# Lipids of the cerebellum in aged C57BL/6N mice (reversed-phase positive mode) [1-164 of 656]

Cerebellum was dissected from 92-week-old wild-type C57BL/6N mice of both sexes after saline perfusion. Lipids were extracted with methanol and MTBE and analysed by reversed-phase liquid chromatography with positive-mode electrospray mass spectrometry.

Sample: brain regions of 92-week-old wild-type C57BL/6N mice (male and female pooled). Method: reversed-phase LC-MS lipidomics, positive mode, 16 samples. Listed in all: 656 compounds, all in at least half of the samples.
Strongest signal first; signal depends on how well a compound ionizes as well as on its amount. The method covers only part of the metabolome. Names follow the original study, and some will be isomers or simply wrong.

rank	name
1	PC 16:0_18:1
2	PC 16:0_16:0
3	PC 16:0_18:0
4	PC 18:0_22:6
5	PC 16:0_22:6
6	SM 18:1;O2/18:0
7	PC 18:1_22:6
8	PC 18:0_20:4
9	PC 18:1_18:1
10	PC 18:1_20:4
11	PC 16:0_16:1
12	PC 16:0_18:2
13	HexCer 18:1;O2/24:1
14	PE 38:6
15	SM 42:2;O2
16	PE P-36:1 or PE O-36:2
17	PC 14:0_16:0
18	PE P-18:1_20:1 or PE O-18:2_20:1
19	PE 18:1_18:1
20	PE P-18:1_16:0 or PE O-18:2_16:0
21	PC 18:0_20:1
22	PE O-37:1 or PE P-37:0
23	Cholesterol
24	SM 18:2;O2/18:0
25	DG 18:0_20:4
26	SM 18:1;O2/16:0
27	PE P-38:4 or PE O-38:5
28	PC O-34:1 or PC P-34:0
29	PC 17:0_18:1
30	PC P-32:0 or PC O-32:1
31	PC 18:1_20:1
32	PE P-18:1_22:4 or PE O-18:2_22:4
33	PC 16:0_20:3
34	SM 20:1;O2/18:0
35	Cer 18:1;O2/18:0
36	PC 18:0_22:4
37	PC 18:1_18:2
38	PC O-32:0
39	GlcCer 18:1;O2/24:1
40	PE 36:4
41	PE P-36:4 or PE O-36:5
42	DG 18:0_18:1
43	SHexCer 18:1;O2/24:1
44	HexCer 18:2;O2/24:1
45	PS 18:1_18:1
46	PE O-18:1_22:4 or PE P-18:0_22:4
47	HexCer 18:1;O2/23:0
48	HexCer 18:1;O2/22:0
49	PC 16:0_17:1
50	PC 16:0_22:4
51	GlcCer 42:1;O2
52	PE O-37:2 or PE P-37:1
53	SM 18:1;O2/22:0
54	DG 16:0_18:1
55	HexCer 18:1;O2/18:0
56	PC 20:1_20:1
57	PC 20:1_20:4
58	PC 42:7
59	PE 18:0_22:4
60	PC 31:1
61	PC 18:0_18:0
62	PC 15:0_16:0
63	PC 22:6_22:6
64	SM 15:0;O2/21:0
65	PC O-34:0
66	HexCer 18:1;O2/20:0
67	HexCer 19:1;O2/24:1
68	PE 44:12
69	PC O-36:2 or PC P-36:1
70	LPC 18:1
71	PC O-36:3 or PC P-36:2
72	PC O-38:1 or PC P-38:0
73	PC 37:1
74	HexCer 18:2;O2/22:0
75	LPE 18:1
76	PE 18:0_20:1
77	PE O-38:6 or PE P-38:5
78	PC 38:3
79	PC 22:0_18:1
80	PC 18:1_24:1
81	PC 18:1_20:3
82	PE 18:1_20:1
83	HexCer d41:2
84	LPC 16:0
85	PI 36:4
86	PC 20:4_22:6
87	PS 22:6_22:6
88	DG 16:0_20:4
89	DG 18:1_20:4
90	DG 18:1_18:1
91	PC 37:2
92	SM 40:2;O2
93	LPE 22:6
94	PC 36:1
95	Cer 18:1;O2/24:1
96	PC 20:4_20:4
97	SM 42:1;O2
98	PE P-36:3 or PE O-36:4
99	PE P-18:1_22:1 or PE O-18:2_22:1
100	HexCer 18:0;O2/24:1
101	PE P-18:1_20:2 or PE O-18:2_20:2
102	PI 34:0
103	PS 18:0_20:1
104	CAR 16:0
105	PS 18:0_22:4
106	PC 24:0_18:1
107	HexCer 18:0;O3/21:1;O
108	DG 18:0_22:6
109	PE 18:1_18:2
110	PC 20:2_20:4
111	PC 16:0_22:5
112	PE 18:0_22:5
113	HexCer 18:1;O2/24:2
114	PE O-34:1
115	SM 18:1;O2/23:0
116	PC 17:0_20:4
117	PC O-36:1 or PC P-36:0
118	SHexCer 18:1;O2/24:0
119	PC 41:2
120	PC 17:0_22:6
121	LPE 20:1
122	PI 40:6
123	PC 38:2
124	PC 16:0_24:4
125	SM 36:1;O2
126	HexCer 18:1;O2/25:0
127	DG 18:2_20:4
128	Cer 20:1;O2/18:0
129	SM 34:0;O2
130	PE P-18:1_20:3 or PE O-18:2_20:3
131	LPE 18:0
132	PE O-36:1
133	DG 18:1_20:1
134	SM 42:0;O2
135	SHexCer 18:1;O2/24:1;O
136	PC 36:5
137	PE 18:0_20:3
138	PE O-39:5 or PE P-39:4
139	PC O-34:2 or PC P-34:1
140	LPC 22:6
141	PC O-38:3 or PC P-38:2
142	PI 38:6
143	DG 18:0_20:1
144	HexCer 18:1;O2/26:5
145	PC 34:0
146	PC 23:0_18:1
147	PE O-40:10 or PE P-40:9
148	PS 22:4_22:6
149	PC O-38:2 or PC P-38:1
150	PC O-36:4 or PC P-36:3
151	PC 17:1_18:1
152	SM 38:0;O3
153	PE O-38:5 or PE P-38:4
154	SHexCer 18:1;O2/24:0;O
155	PC 21:0_18:1
156	PC 18:2_20:4
157	PC 36:4
158	Cer 18:2;O2/18:0
159	PC 16:1_22:6
160	PE P-37:1 or PE O-37:2
161	DG 34:1
162	SM 40:0;O3
163	PC 18:0_20:3
164	PE 16:1_18:1

Alongside the dominant phosphatidylcholines, myelin-associated lipids rank high, including HexCer 18:1;O2/24:1 (a cerebroside), SM 42:2;O2 and ether-linked PE plasmalogens, reflecting the cerebellum's white matter. Positive-mode ionization favours PC and SM over PE, PS and cholesterol.